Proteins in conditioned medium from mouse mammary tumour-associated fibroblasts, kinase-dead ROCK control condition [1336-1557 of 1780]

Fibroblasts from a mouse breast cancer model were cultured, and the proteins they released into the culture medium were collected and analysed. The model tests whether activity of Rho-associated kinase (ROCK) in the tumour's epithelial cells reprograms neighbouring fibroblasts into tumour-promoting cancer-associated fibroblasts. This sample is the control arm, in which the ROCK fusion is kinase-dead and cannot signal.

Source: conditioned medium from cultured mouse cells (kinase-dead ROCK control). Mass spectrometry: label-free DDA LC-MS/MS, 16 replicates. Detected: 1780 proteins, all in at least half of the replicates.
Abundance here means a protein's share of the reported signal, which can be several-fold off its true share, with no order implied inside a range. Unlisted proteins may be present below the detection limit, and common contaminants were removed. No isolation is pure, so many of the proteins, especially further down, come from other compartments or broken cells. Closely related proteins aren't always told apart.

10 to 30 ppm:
- Abcf2 [Q99LE6]
- Abhd14b [Q8VCR7]
- Acaca [Q5SWU9]
- Acp6 [Q8BP40]
- Acy1 [Q99JW2]
- Adam15 [O88839]
- Adam9 [Q61072]
- Adamts2 [Q8C9W3]
- Add1 [Q9QYC0]
- Adi1 [Q99JT9]
- Adprs [Q8CG72]
- Aifm1 [Q9Z0X1]
- Aimp2 [Q8R010]
- Akr7a2 [Q8CG76]
- Aldh16a1 [Q571I9]
- Aldh9a1 [Q9JLJ2]
- Ampd2 [Q9DBT5]
- Anxa7 [Q07076]
- Ap3b1 [Q9Z1T1]
- Arhgef1 [Q61210]
- Arhgef2 [Q60875]
- Arl3 [Q9WUL7]
- Arpin [Q9D0A3]
- Arsb [P50429]
- Atp6v1f [Q9D1K2]
- Atxn10 [P28658]
- Atxn2l [Q7TQH0]
- B4gat1 [Q8BWP8]
- Bag1 [Q60739]
- Bicd2 [Q921C5]
- Bola1 [Q9D8S9]
- Bub3 [Q9WVA3]
- C1qbp [Q8R5L1]
- Cavin1 [O54724]
- Ccdc124 [Q9D8X2]
- Ccdc43 [Q9CR29]
- Ccdc6 [D3YZP9]
- Cd2ap [Q9JLQ0]
- Cdcp1 [Q5U462]
- Cemip [Q8BI06]
- Cfdp1 [O88271]
- Chmp3 [Q9CQ10]
- Chmp5 [Q9D7S9]
- Cldn3 [Q9Z0G9]
- Cldn4 [O35054]
- Cln5 [Q3UMW8]
- Cltb [Q6IRU5]
- Cluh [Q5SW19]
- Cops7a [Q9CZ04]
- Cox5a [P12787]
- Cpne1 [Q8C166]
- Ctsw [P56203]
- Cul3 [Q9JLV5]
- Cxcl14 [Q9WUQ5]
- Cyb5a [P56395]
- Cyrib [Q921M7]
- Czib [Q8BHG2]
- Ddx39a [Q8VDW0]
- Ddx3y [Q62095]
- Dek [Q7TNV0]
- Dpp7 [Q9ET22]
- Drg1 [P32233]
- Dync1li1 [Q8R1Q8]
- Eea1 [Q8BL66]
- Efnb1 [P52795]
- Efnb2 [P52800]
- Ehd4 [Q9EQP2]
- Eif2b3 [B1AUN3]
- Enoph1 [Q8BGB7]
- Eny2 [Q9JIX0]
- Epha2 [Q03145]
- Erc1 [Q99MI1]
- Esyt1 [Q3U7R1]
- Fhl1 [P97447]
- Fubp1 [Q91WJ8]
- Galk1 [Q9R0N0]
- Galns [Q571E4]
- Get3 [O54984]
- Gja1 [P23242]
- Gmds [Q8K0C9]
- Golim4 [Q8BXA1]
- Gtf2f1 [Q3THK3]
- Gyg1 [Q9R062]
- H2-L [P01897]
- H2-Q4 [Q8HWB2]
- Hagh [Q99KB8]
- Hdac2 [P70288]
- Hebp1 [Q9R257]
- Hgs [Q99LI8]
- Hmbs [P22907]
- Hmga2 [P52927]
- Hnrnpa0 [Q9CX86]
- Hnrnpm [Q9D0E1]
- Hsd17b4 [P51660]
- Hspa4l [P48722]
- Ifnar2 [O35664]
- Il11 [P47873]
- Impact [O55091]
- Ipo4 [Q8VI75]
- Islr [Q6GU68]
- Khdrbs1 [Q60749]
- Klc1 [Q7M703]
- Klk8 [Q61955]
- Krt19 [P19001]
- Lman2 [Q9DBH5]
- Lypla2 [Q9WTL7]
- M6pr [P24668]
- Man1a1 [P45700]
- Map3k20 [Q9ESL4]
- Map4k4 [P97820]
- Masp1 [P98064]
- Mat2b [Q99LB6]
- Matn2 [O08746]
- Mcm7 [Q61881]
- Mcrip1 [Q3UGS4]
- Mcts1 [Q9DB27]
- Mesd [Q9ERE7]
- Mfap5 [Q9QZJ6]
- Mix23 [Q8R3Q6]
- Mob1a/Mob1b [Q921Y0]
- Mpp1 [P70290]
- Myl9 [Q9CQ19]
- Myo1d [Q5SYD0]
- Naxd [Q9CZ42]
- Nckap1 [P28660]
- Ndrg1 [Q62433]
- Necap2 [Q9D1J1]
- Niban1 [Q3UW53]
- Npepl1 [Q6NSR8]
- Npr3 [P70180]
- Nradd [Q8CJ26]
- Nrbp1 [Q99J45]
- Nsun2 [Q1HFZ0]
- Nudcd2 [Q9CQ48]
- Nudt21 [Q9CQF3]
- Odaph [J3QNT8]
- Osbp [Q3B7Z2]
- Oxsr1 [Q6P9R2]
- Papln [Q9EPX2]
- Pawr [Q925B0]
- Pcm1 [Q9R0L6]
- Pcnp [Q6P8I4]
- Pdcd6 [P12815]
- Pdgfc [Q8CI19]
- Pdia5 [Q921X9]
- Pfdn4 [E9Q6U4]
- Phactr4/Phactr1 [Q501J7]
- Plat [P11214]
- Plcd1 [Q8R3B1]
- Pld3 [O35405]
- Plin3 [Q9DBG5]
- Pmm2 [Q9Z2M7]
- Ppat [Q8CIH9]
- Ppfibp1 [Q8C8U0]
- Ppm1b [P36993]
- Ppp2r5d [Q99PC9]
- Prkaca/Prkacb [P05132]
- Prrc2c [Q3TLH4]
- Prss22 [Q9ER10]
- Ptgs2 [Q05769]
- Pym1 [Q8CHP5]
- Rab10/Rab13 [P61027]
- Rab5c [P35278]
- Rabggta [Q9JHK4]
- Raly [Q64012]
- Rbm39 [Q8VH51]
- Renbp [P82343]
- Rheb [Q921J2]
- Rhog [P84096]
- Rnmt [Q9D0L8]
- Rpl36a [P83882]
- Rpn1 [Q91YQ5]
- Rpn2 [Q9DBG6]
- Rsl1d1 [Q8BVY0]
- Rwdd1 [Q9CQK7]
- Scp2 [P32020]
- Sdha [Q8K2B3]
- Sema4b [Q62179]
- Sf3b5 [Q923D4]
- Sgsh [Q9EQ08]
- Sh3gl1 [Q62419]
- Sh3glb1 [Q9JK48]
- Sh3pxd2b [A2AAY5]
- Shmt2 [Q9CZN7]
- Slc25a3 [Q8VEM8]
- Slc7a1 [Q09143]
- Slk [O54988]
- Smc1a [Q9CU62]
- Snx18 [Q91ZR2]
- Snx5 [Q9D8U8]
- Sod2 [P09671]
- Sra1 [Q80VJ2]
- Srrt [Q99MR6]
- Stat3 [P42227]
- Stxbp1 [O08599]
- Sugt1 [Q9CX34]
- Supt5h [O55201]
- Tbcb [Q9D1E6]
- Tfpi2 [O35536]
- Tgfb1i1 [Q62219]
- Thrap3 [Q569Z6]
- Thy1 [P01831]
- Tmed10 [Q9D1D4]
- Tmem132a [Q922P8]
- Tom1 [O88746]
- Tomm34 [Q9CYG7]
- Tppp3 [Q9CRB6]
- Tra2b [P62996]
- Trim25 [Q61510]
- Tsc22d1/Tsc22d2 [P62500]
- Tsg101 [Q61187]
- Txlna [Q6PAM1]
- Uba6 [Q8C7R4]
- Ubap2l [Q80X50]
- Ube2z [Q3UE37]
- Ubfd1 [Q78JW9]
- Usp15 [Q8R5H1]
- Vegfc [P97953]
- Wdr77 [Q99J09]
- Yap1 [P46938]
- Zc3h15 [Q3TIV5]
- Zpr1 [Q62384]